Title: CD630_14000 DUF3867 domain-containing protein, Clostridioides difficile

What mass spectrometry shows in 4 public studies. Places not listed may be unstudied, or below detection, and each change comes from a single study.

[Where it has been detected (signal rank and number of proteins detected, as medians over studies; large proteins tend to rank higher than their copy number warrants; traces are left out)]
  cultured cells (Clostridioides difficile with Agathobacter rectalis)	no. 600 of 1700 (1 study)
  cultured cells	no. 620 of 1600 (3 studies, 530 to 790)

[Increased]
  spores vs vegetative cells [spores of Clostridioides difficile 630 vs vegetative cells of Clostridioides difficile 630 grown in culture]: 1.6-fold (n=3)